Title: Exportin-T (Xpot), Mus musculus [Q9CRT8]

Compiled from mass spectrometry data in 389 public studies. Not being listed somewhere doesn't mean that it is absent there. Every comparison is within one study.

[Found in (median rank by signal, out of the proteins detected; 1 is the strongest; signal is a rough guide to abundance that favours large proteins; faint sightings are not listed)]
• NSC-34 cells [no. 360 of 6300 (1 study)]
• immortalized macrophages [no. 770 of 4900 (1 study)]
• LLC cells [no. 960 of 5500 (1 study)]
• ML-1 cells [no. 1100 of 7000 (1 study)]
• Y1 cells [no. 780 of 3400 (1 study)]
• Neuro-2a cells [no. 1200 of 6900 (3 studies, 1200 to 1800)]
• lymph node T cells [no. 1300 of 7000 (1 study)]
• Th2 cells [no. 1400 of 7200 (2 studies, 700 to 2000)]
• Ba/F3 cells [no. 1100 of 4900 (3 studies, 860 to 1600)]
• head [no. 1200 of 5800 (1 study)]
• B16 cells [no. 1300 of 5600 (1 study)]
• primary neurons [no. 1700 of 9200 (1 study)]
• N9 microglia [no. 1400 of 6300 (1 study)]
• embryo [no. 1300 of 5700 (1 study)]
• IMG microglial cells [no. 1600 of 7700 (2 studies, 1400 to 1700)]
• gastruloids [no. 1300 of 5000 (1 study)]
• NCU10K cells [no. 1100 of 3600 (1 study)]
• cytotoxic T cells [no. 1500 of 6600 (5 studies, 1400 to 2000)]
• BV-2 cells [no. 1500 of 6100 (4 studies, 760 to 2900)]
• LM3 cells [no. 1400 of 5800 (1 study)]
• activated B cells [no. 1700 of 7800 (2 studies, 1500 to 1800)]
• RAW264.7 cells [no. 1400 of 5100 (4 studies, 840 to 2500)]
• somites [no. 1700 of 7500 (1 study)]
• spermatogonia [no. 1700 of 7300 (1 study)]
• muscle stem cells [no. 1600 of 6900 (1 study)]
• anterior presomitic mesoderm [no. 1700 of 7500 (1 study)]
• Pfa1 cells [no. 1300 of 4100 (1 study)]
• B16-F10 cells [no. 1700 of 7400 (1 study)]
• embryonic stem cells [no. 1400 of 4900 (24 studies, middle half 1100 to 1800)]
• lung fibroblasts [no. 1700 of 7100 (1 study)]
• C2C12 cells [no. 1600 of 6100 (2 studies, 1200 to 2000)]
• activated CD4+ T cells [no. 1400 of 4600 (2 studies, 960 to 1800)]
• RAW264.7 cells (Mus musculus with Streptococcus suis) [no. 1100 of 2800 (1 study)]
• blood progenitor cells [no. 1900 of 8300 (1 study)]
• fibroblasts [no. 1700 of 6400 (2 studies, 1600 to 1700)]
• pluripotent stem cells [no. 1800 of 7000 (1 study)]
• pancreas [no. 1900 of 7000 (3 studies, 730 to 2400)]
• lung adenocarcinoma cells [no. 1700 of 5500 (1 study)]
• posterior presomitic mesoderm [no. 2000 of 7400 (1 study)]
• embryo head [no. 2000 of 7400 (1 study)]
• cortical astrocytes [no. 1900 of 6500 (1 study)]
• NIH-3T3 cells [no. 1700 of 4900 (5 studies, 1400 to 2500)]
• cortex [no. 2000 of 6700 (1 study)]
• CLU177 cells [no. 1600 of 4100 (1 study)]
• CD8+ T cells [no. 2000 of 6700 (11 studies, middle half 1300 to 2700)]
• lens [no. 1400 of 3100 (2 studies, 1100 to 1600)]
• glomeruli [no. 2400 of 9700 (1 study)]
• blood myeloid cells [no. 1900 of 6000 (1 study)]
• muscle satellite cells [no. 1300 of 2700 (1 study)]
• TtT/GF cells [no. 1100 of 2000 (1 study)]
• tail tendon [no. 1200 of 2300 (1 study)]
• pre-B cells [no. 1400 of 3100 (1 study)]
• BMA3.1A7 cells [no. 1900 of 5500 (1 study)]
• hippocampal neurons [no. 2200 of 7300 (2 studies)]
• neocortex [no. 1800 of 5100 (1 study)]
• paw skin [no. 2100 of 6900 (2 studies, 2000 to 2300)]
• B cells [no. 2100 of 6800 (2 studies, 740 to 3500)]
• neural stem cells [no. 2000 of 6000 (2 studies, 1800 to 2200)]
• podocytes [no. 2300 of 7400 (1 study)]
• Pfa1 embryonic fibroblasts [no. 1200 of 1900 (1 study)]
• embryonic fibroblasts [no. 2000 of 5500 (21 studies, middle half 1500 to 2400)]
• cortical neurons (Mus musculus with West Nile virus) [no. 1800 of 4800 (1 study)]
• T-cell blasts [no. 1700 of 4100 (1 study)]
• activated splenocytes [no. 1900 of 5000 (1 study)]
• hematopoietic progenitor cells [no. 2200 of 6600 (1 study)]
• spinal cord neural stem cells [no. 2000 of 5400 (1 study)]
• round spermatids [no. 2100 of 6100 (2 studies, 2100 to 2200)]
• lens fiber cells [no. 1300 of 2400 (1 study)]
• iKras PDAC cells [no. 2000 of 5100 (1 study)]
• hepatoma cells [no. 2600 of 8600 (1 study)]
• preosteoclasts [no. 2100 of 5600 (1 study)]
• Th17 cells [no. 1600 of 3100 (1 study)]
• preMegE bone marrow progenitors [no. 1900 of 4200 (1 study)]
• T cells [no. 2400 of 6800 (2 studies, 2000 to 2800)]
• Hepa 1-6 cells [no. 2300 of 6100 (2 studies, 2000 to 2600)]
• preCFU-E bone marrow progenitors [no. 1900 of 4400 (1 study)]
• bEnd.3 cells [no. 2200 of 5300 (2 studies, 1900 to 2500)]
• intestinal organoids [no. 2200 of 5300 (2 studies, 2100 to 2300)]
• CT26 cells [no. 1400 of 2100 (1 study)]
• fetal liver HSPCs [no. 1800 of 3800 (1 study)]
• immortalized bone marrow-derived macrophages [no. 2200 of 5100 (3 studies, 1100 to 2900)]
• back skin [no. 1800 of 3600 (1 study)]
• neuroblastoma tumor [no. 2800 of 8200 (2 studies, 2000 to 3500)]
• reticulocytes [no. 1400 of 2000 (1 study)]
• reprogrammed hepatocytes [no. 1900 of 3800 (1 study)]
• bone marrow-derived macrophages [no. 2500 of 6300 (6 studies, 690 to 3300)]
• MutuDC cells [no. 2500 of 6400 (1 study)]
• calvarial osteoblasts [no. 2200 of 4800 (1 study)]
• testis [no. 2600 of 6600 (6 studies, 890 to 3700)]
• cancer-associated fibroblasts [no. 2400 of 5500 (1 study)]
• skeletal muscle [no. 2800 of 7500 (2 studies, 1000 to 4500)]
• skin fibroblasts [no. 2400 of 5400 (1 study)]
• bone marrow [no. 2900 of 7600 (2 studies, 2300 to 3400)]
• activated T cells [no. 1600 of 2300 (1 study)]
• CGR8 cells [no. 2600 of 6000 (1 study)]
• forebrain [no. 2900 of 7600 (1 study)]
• spinal cord macrophages [no. 3100 of 8400 (1 study)]
• lymph node fibroblastic reticular cells [no. 1800 of 2800 (1 study)]
• colon [no. 3200 of 8800 (3 studies, 3100 to 4100)]
• CD4+ T cells [no. 2900 of 7100 (6 studies, 1100 to 4600)]
• pancreatic epithelial cells [no. 2500 of 5400 (1 study)]
• nucleus pulposus [no. 2300 of 4300 (1 study)]
• spleen [no. 3000 of 7500 (9 studies, middle half 2500 to 3200)]
• cortical neurons [no. 2600 of 5500 (7 studies, 2000 to 4600)]
• AML cells [no. 2600 of 5600 (1 study)]
• γδT17 cells [no. 2800 of 6100 (1 study)]
• liver endothelial cells [no. 2300 of 4100 (1 study)]
• retinal progenitor cells [no. 2500 of 4700 (1 study)]
• microglia [no. 2900 of 6100 (8 studies, middle half 2800 to 3300)]
• hypothalamus [no. 3000 of 6600 (4 studies, 2100 to 4400)]
• pancreatic cancer cells [no. 3100 of 7100 (1 study)]
• Hoxb8 progenitor cells [no. 2500 of 4800 (1 study)]
• prefrontal cortex [no. 2700 of 5500 (2 studies, 2300 to 3200)]
• AML12 cells [no. 2400 of 4100 (3 studies, 2300 to 2400)]
• retina [no. 3100 of 6700 (4 studies, 2500 to 3900)]
• liver [no. 2800 of 5700 (47 studies, middle half 2600 to 3300)]
• nucleus accumbens [no. 2800 of 5400 (1 study)]
• thymus [no. 3400 of 7800 (3 studies, 2300 to 4000)]
• spleen B cells [no. 2900 of 5900 (2 studies, 2800 to 3100)]
• pericytes [no. 2700 of 5000 (1 study)]
• thalamus [no. 3600 of 8800 (1 study)]
• hepatocytes [no. 3400 of 7700 (2 studies, 2000 to 4700)]
• astrocytes [no. 3200 of 6800 (2 studies, 2700 to 3700)]
• forepaw [no. 2300 of 3500 (1 study)]
• ovary [no. 3200 of 6900 (2 studies, 3100 to 3400)]
• midbrain [no. 2800 of 5100 (1 study)]
• Paneth cells [no. 2700 of 4600 (1 study)]
• primary myoblasts [no. 3100 of 6000 (1 study)]
• blastocyst [no. 2900 of 5100 (2 studies, 2100 to 3600)]
• stomach [no. 3600 of 7700 (2 studies, 3000 to 4100)]
• striatum [no. 3300 of 6700 (4 studies, 2900 to 4800)]
• hippocampus [no. 3100 of 6000 (13 studies, middle half 2700 to 3400)]
• colon epithelial cells [no. 3200 of 6200 (2 studies, 2000 to 4400)]
• lung [no. 3300 of 6600 (11 studies, middle half 3100 to 3900)]
• pancreatic islets [no. 3400 of 7200 (4 studies, 3200 to 4000)]
• bone marrow pro/pre-B cells [no. 2600 of 4200 (1 study)]
• forebrain excitatory neurons [no. 2800 of 4700 (1 study)]
• sciatic nerve [no. 2900 of 5200 (4 studies, 2100 to 4200)]
• tenocytes [no. 3200 of 6200 (1 study)]
• cerebral cortex [no. 3400 of 6800 (5 studies, 2400 to 4000)]
• subcutaneous adipose tissue [no. 3900 of 8700 (1 study)]
• bone marrow neutrophils [no. 2700 of 4200 (1 study)]
• small intestine [no. 3300 of 6000 (2 studies, 2700 to 3800)]
• alveolar macrophages [no. 2700 of 4000 (1 study)]
• neural retina [no. 3400 of 6200 (2 studies, 3300 to 3400)]
• spinal cord stem cell cultures [no. 3000 of 4900 (1 study)]
• brain [no. 3300 of 6000 (22 studies, middle half 2500 to 3700)]
• cortical cultures [no. 2800 of 4200 (1 study)]
• pancreatic cancer organoids [no. 3100 of 5100 (1 study)]
• heart [no. 3400 of 6200 (4 studies, 2300 to 4500)]
• cardiac outflow tract [no. 3500 of 6200 (1 study)]
• MEF cells [no. 3200 of 5100 (1 study)]
• visceral adipose tissue [no. 4100 of 8700 (1 study)]
• J774A.1 cells [no. 3400 of 5900 (1 study)]
• Paneth cells (Mus musculus with Salmonella enterica) [no. 3000 of 4600 (1 study)]
• cortical cultures (Mus musculus with Human alphaherpesvirus 1) [no. 2900 of 4100 (1 study)]
• subcutaneous white adipose tissue [no. 3500 of 6100 (3 studies, 3100 to 3700)]
• cultured microglia [no. 3800 of 7000 (1 study)]
• jejunum [no. 3400 of 5400 (3 studies, 2500 to 4400)]
• mIMCD3 cells [no. 3400 of 5400 (1 study)]
• large intestine [no. 4000 of 7300 (1 study)]
• liver sinusoidal endothelial cells [no. 3700 of 6500 (1 study)]
• small cell lung cancer cells [no. 3500 of 5700 (1 study)]
• kidney [no. 3800 of 6600 (11 studies, middle half 3600 to 4200)]
• peritoneal macrophages [no. 3900 of 6800 (1 study)]
• brain endothelial cells [no. 3800 of 6400 (2 studies, 3700 to 3800)]
• marginal zone B cells [no. 3300 of 4900 (1 study)]
• splenic marginal zone B cells [no. 3300 of 4900 (1 study)]
• kidney glomerulus [no. 4400 of 8800 (1 study)]
• ileum [no. 3700 of 6100 (1 study)]
• dorsal root ganglion [no. 4600 of 8800 (2 studies, 4400 to 4700)]
• adipose tissue [no. 4000 of 6500 (1 study)]
• gonadal adipose tissue [no. 4100 of 6400 (1 study)]
• intestine [no. 4500 of 8000 (1 study)]
• mast cells [no. 4100 of 6600 (1 study)]
• distal colon [no. 4000 of 6000 (1 study)]
• proximal colon [no. 4000 of 5900 (1 study)]
• brown adipose tissue [no. 4000 of 6100 (3 studies, 2800 to 4400)]
• gonadal white adipocytes [no. 4600 of 7600 (1 study)]
• cerebellum [no. 4400 of 6900 (3 studies, 3400 to 4500)]
• spermatocytes [no. 4500 of 7000 (1 study)]
• kidney tubules [no. 4400 of 6600 (1 study)]
• MIN6 cells [no. 5100 of 8300 (1 study)]
• thoracic aorta [no. 5000 of 7900 (1 study)]

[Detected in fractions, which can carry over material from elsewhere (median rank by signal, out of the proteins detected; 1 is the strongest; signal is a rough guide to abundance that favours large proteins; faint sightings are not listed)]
• M1 myeloid leukemia cells, cell surface [no. 200 of 990 (1 study)]
• mesothelial cells, cytosol [no. 720 of 4200 (1 study)]
• brain endothelial cells, extracellular vesicles [no. 840 of 4900 (1 study)]
• epiblast stem cells, chromatin [no. 830 of 4000 (1 study)]
• hippocampus, synaptosomes [no. 750 of 3100 (1 study)]
• embryonic stem cells, cytosol [no. 830 of 3300 (1 study)]
• embryonic stem cells, chromatin [no. 850 of 3500 (3 studies, 690 to 980)]
• early differentiated embryonic stem cells, chromatin [no. 1000 of 4200 (1 study)]
• primary myoblasts, cytoplasm [no. 980 of 3800 (1 study)]
• hippocampus, cytosol [no. 1500 of 7800 (1 study)]
• cerebral cortex, cytosol [no. 1500 of 8200 (1 study)]
• embryonic stem cells, nucleus [no. 1100 of 4200 (1 study)]
• stem cells, chromatin [no. 1200 of 4600 (1 study)]
• bone marrow, cytoplasm [no. 1500 of 7300 (1 study)]
• C2C12 cells, cytoplasm [no. 1600 of 6900 (1 study)]
• small intestinal epithelial cells, cytosol [no. 1500 of 4900 (1 study)]

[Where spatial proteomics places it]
• cytoplasm [liver]

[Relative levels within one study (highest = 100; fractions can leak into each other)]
• BV-2 cells 100, microglia 69, cultured microglia 34
• bone marrow 100, spleen 96, small intestine 87, stomach 74, down to gonadal adipose tissue 43
• paw skin 100, dorsal spinal cord 28, dorsal root ganglion 26, sciatic nerve 23
• fractions of neural stem cells: cytosol 100, whole 51, nucleus 44
• fractions of 4T1 cells: large extracellular vesicles 100, small extracellular vesicles 92, blebbisomes 66, 2800 g pellet 52, down to motile vesicles 14

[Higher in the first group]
• Lactobacillus reuteri lysate vs untreated, day 8 of differentiation [3T3-L1 adipocytes differentiated in culture]: 1.7-fold (n=4)
• LPS + IL-4 stimulation vs naive [primary B cells from mouse lymph nodes, activated in culture]: 2.8-fold (n=3)
• activated vs naive [primary B cells from mouse lymph nodes]: 2.1-fold (n=3)
• LPS and IL-4 (24 h) vs naive [CD19+ B cells sorted from lymph nodes of adult C57BL/6 mice]: 1.7-fold (n=3)
• TLR9 ligand added vs none, in wild-type B cells stimulated with anti-IgM and anti-CD40 [splenic CD23+ B cells from mice, purified and stimulated in vitro]: 1.5-fold (n=4)
• TLR9 ligand added vs none, in Rock1 knockout B cells stimulated with anti-IgM and anti-CD40 [splenic CD23+ B cells from mice, purified and stimulated in vitro]: 1.5-fold (n=4)
• anti-IgM (40 h) vs naive [B cells purified from lymph nodes of adult C57BL/6 mice]: 1.8-fold (n=3)
• anti-IgM + anti-CD40 (40 h) vs naive [B cells purified from lymph nodes of adult C57BL/6 mice]: 2-fold (n=3)
• anti-IgM + anti-CD40 + IL-4 (40 h) vs naive [B cells purified from lymph nodes of adult C57BL/6 mice]: 2-fold (n=3)
• anti-IgM + IL-4 (40 h) vs naive [B cells purified from lymph nodes of adult C57BL/6 mice]: 1.6-fold (n=3)
• blastocyst vs full-grown oocyte [blastocysts from C57BL/6J female x PWK/PhJ male mice, cultured in vitro from 8-cell embryos vs full-grown oocytes of C57BL/6J female mice]: 6.9-fold (n=2)
• leukemia with heterozygous mutant IL7R vs control pro/pre-B cells [sorted CD45-intermediate B220-intermediate IgM-negative pro- and pre-B cell precursors from bone marrow of mice]: 1.9-fold (n=3)
• leukemia with homozygous mutant IL7R vs control pro/pre-B cells [sorted CD45-intermediate B220-intermediate IgM-negative pro- and pre-B cell precursors from bone marrow of mice]: 1.9-fold (n=3)
• CD3/CD28 stimulation for 48 h vs not stimulated, Foxk1 knockout [CD8+ T cells from wild-type mice]: 1.9-fold (n=4)
• day 3 vs day 0 of reprogramming, wild-type [mouse embryonic fibroblasts and early iPSC colonies during reprogramming with Yamanaka factors]: 2.6-fold (n=3)
• day 3 vs day 0 of reprogramming, CYLD-deficient [mouse embryonic fibroblasts and early iPSC colonies during reprogramming with Yamanaka factors]: 1.8-fold (n=3)
• 72 h of epiblast-like cell induction vs untreated [mouse embryonic stem cells (E14TG2a) differentiated towards epiblast-like cells]: 1.7-fold (n=4)
• muscle-specific Taz knockout vs wild type, both on high-fat diet with fish oil [gastrocnemius muscle of adult male mice]: 2.8-fold (n=4)
• ethanol vs untreated, in wild-type cells [mouse kidney medullary (KM) cells]: 3.5-fold (n=3)
• Slc33a1 knockout with empty vector vs Slc33a1 cDNA add-back [Slc33a1 knockout KPK mouse lung cancer cells]: 1.4-fold (n=3)
• 24 h activation with anti-CD3/CD28 vs resting, young mice [naive CD4+ T cells purified from spleens of mice]: 5.2-fold (n=3)
• early pachytene vs zygotene spermatocytes [sorted male germ cells from mouse testis]: 1.6-fold (n=3)

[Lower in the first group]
• trametinib plus nintedanib (7 days) vs untreated [secreted proteins in concentrated culture supernatant of mouse 9091 pancreatic cancer cells]: 1.7-fold (n=3)
• 4 weeks vs 1 week of age [brain of C57BL/6J mice]: 1.8-fold (n=9)
• CYLD-deficient vs wild-type, day 3 of reprogramming [mouse embryonic fibroblasts and early iPSC colonies during reprogramming with Yamanaka factors]: 1.6-fold (n=3)
• 2i + LIF medium vs serum + LIF medium [chromatin purified by SPACE from 46C mouse embryonic stem cells]: 1.7-fold (n=2)
• 6-AN/Cys@ZIF-8 (24 h) vs untreated [mouse Hepa1-6 hepatoma cells]: 1.7-fold (n=4)
• CMTR1 conditional knockout (Emx1-Cre) vs wild type [hippocampus of 10-week-old male mice]: 1.3-fold (n=4)
• day 4 neutrophils vs day 0 progenitors, control cells [neutrophils differentiated from mouse Hoxb8 cells for 4 days vs mouse Hoxb8 cell-derived progenitors, before differentiation]: 1.9-fold (n=3)
• IL-4 vs untreated [cultured primary mouse mast cells]: 1.8-fold (n=4)
• IgE and IL-4 vs untreated [cultured primary mouse mast cells]: 3.2-fold (n=4)
• GCN2iB vs DMSO, in normal arginine medium [mouse MBEC4 brain microvascular endothelial cells]: 1.8-fold (n=3)
• day 21 vs day 7 of osteogenic differentiation [matrix vesicles isolated from extracellular matrix of MC3T3-E1 mouse osteoblast cultures]: 1.7-fold (n=3)
• Ube2h conditional knockout (Vav1-Cre) vs wild type [sorted blood reticulocytes of mice]: 1.3-fold (n=3)

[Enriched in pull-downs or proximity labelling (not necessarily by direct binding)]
• HRP-coated E. coli phagosome labeling vs unlabeled E. coli control [phagosome lumen proximity-labeling pull-downs from immortalized mouse bone marrow-derived macrophages]: quantified only in HRP E. coli (n=3)
• hydroxylamine-treated vs no-hydroxylamine control, untreated cells [acyl-biotin exchange pull-downs from immortalized mouse bone marrow-derived macrophages]: 5.7-fold (n=3)

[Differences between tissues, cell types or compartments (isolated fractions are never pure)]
• MoVes vs small EVs [extracellular vesicles from mouse 4T1 breast cancer cells]: 5.6-fold lower (n=3)
• MoVes vs large EVs [extracellular vesicles from mouse 4T1 breast cancer cells]: 7.8-fold lower (n=3)
• nuclear extract vs cytosolic fraction [fractions of E14 mouse embryonic stem cells]: 11-fold lower (n=2)
• kidney vs liver, ZT4 [Mus musculus nuclear extract]: 1.5-fold lower (n=3)
• kidney vs liver, ZT7 [Mus musculus nuclear extract]: 2-fold lower (n=3)
• lung vs liver, ZT7 [Mus musculus nuclear extract]: 3-fold lower (n=3)
• nucleus vs cytosol [mouse neural stem cells]: 2.3-fold lower (n=4)
• epithelial cell-enriched fraction vs whole jejunum tissue [Mus musculus]: 1.7-fold higher (n=9)
• TIS vs parental cell lysate [Mus musculus T-cell blasts]: 3.9-fold lower (n=3)
• exosomes vs parental cell lysate [Mus musculus T-cell blasts]: 7.7-fold lower (n=3)
• TIS vs parental cell lysate [Mus musculus T-cell blasts]: 11-fold lower (n=3)
• exosomes vs parental cell lysate [Mus musculus T-cell blasts]: 2.5-fold lower (n=3)